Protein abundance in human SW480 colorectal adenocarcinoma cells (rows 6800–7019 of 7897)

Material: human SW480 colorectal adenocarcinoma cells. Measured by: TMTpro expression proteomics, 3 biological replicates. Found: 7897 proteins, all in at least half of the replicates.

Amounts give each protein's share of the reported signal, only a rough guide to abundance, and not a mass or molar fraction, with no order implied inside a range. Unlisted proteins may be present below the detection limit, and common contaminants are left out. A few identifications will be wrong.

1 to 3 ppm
  ABTB2
  ACCS
  ADAT3
  ADCY6
  AEBP2
  AKR1C4
  ANKRD10
  ANKRD26
  ANKRD40
  AP4B1
  ARMC7
  ASB1
  ASXL1
  ATG4A
  AXIN1
  BBS4
  BICC1
  BMP2K
  BRCA1
  BRMS1
  C1orf122
  C9orf40
  CACHD1
  CASP4
  CCDC71L
  CD8B2
  CDC42BPG
  CDC42EP1
  CDT1
  CEACAM1
  CENATAC
  CGNL1
  CHAC2
  CHCHD4
  CHCHD5
  CHKB
  CIR1
  CKAP2L
  CLK2
  COP1
  CRADD
  CRYBG3
  CSNK1G2
  CUEDC1
  DDR1
  DENND11
  DHRS3
  DMXL2
  DNAJC14
  DNASE1L1
  DNMT3A
  DNMT3B
  DOK7
  ENTPD5
  ENTR1
  F3
  FAM107B
  FAM133A
  FAM193A
  FAM83B
  FAM98C
  FBH1
  FBRSL1
  FBXL17
  FBXL20
  FBXL3
  FBXO21
  FGFRL1
  FIZ1
  FUT1
  GATC
  GEMIN7
  GLS2
  GMFG
  GNPTG
  GPR155
  GPSM2
  GRAP
  HAUS2
  HMGCR
  HPGD
  HSP90AA2P
  ID1
  IFT122
  INO80E
  ITFG1
  ITGB7
  JTB
  JUNB
  KANSL2
  KAT5
  KCT2
  KMT2C
  LACTB
  LCOR
  LEPROT
  LGALS9
  LIAS
  LMBRD1
  MAN2A2
  MARCHF6
  MCL1
  METTL21A
  METTL6
  MLLT11
  MMP14
  MOSPD1
  MSANTD2
  MTNAP1
  MYRF
  NAAA
  NACC2
  NCOA2
  NDRG1
  NHLRC3
  NUMBL
  OSBPL6
  PAFAH2
  PAIP2B
  PCGF5
  PCSK9
  PDE5A
  PEG10
  PELI1
  PHF21A
  PHLDB3
  PIGU
  PIP4P2
  PLEKHB2
  PLLP
  PLSCR1
  POMK
  PPP1R37
  PRKAB2
  QPCTL
  RAB29
  RASSF1
  RBPMS
  RBSN
  RC3H2
  RETREG2
  RILPL2
  RNF187
  RNF216
  RPS6KB2
  SDHD
  SDK1
  SECISBP2
  SEL1L3
  SENP2
  SERINC5
  SETD7
  SHROOM1
  SIDT2
  SIK2
  SIT1
  SLC22A5
  SLC25A14
  SLC25A44
  SLC9A6
  SLX4IP
  SMPD1
  SNAPC2
  SNRNP48
  SNX14
  SNX33
  SOX5
  SPIN3
  SPRED1
  SPRY2
  STEAP2
  TAF1B
  TAFAZZIN
  TBC1D10A
  TBC1D22B
  TBC1D8B
  TBX3
  TCF7
  TDG
  TDRD7
  THAP12
  TIMM8B
  TMCO3
  TMCO4
  TMEM177
  TMEM208
  TMEM51
  TNFRSF1B
  TNK2
  TNRC6C
  TPCN1
  TPCN2
  TRIM44
  TRIM59
  TUBAL3
  TXLNB
  UBE2J2
  UBR3
  UBXN2B
  UGT8
  ULK3
  URM1
  USP30
  USP6NL
  VMA22
  VPS13B
  VPS13D
  VSIR
  WDR24
  WDR7
  WDTC1
  WNT6
  ZBED3
  ZC3H12A
  ZCCHC17
  ZFHX3
  ZFP64
  ZNF177
  ZNF445
  ZNF639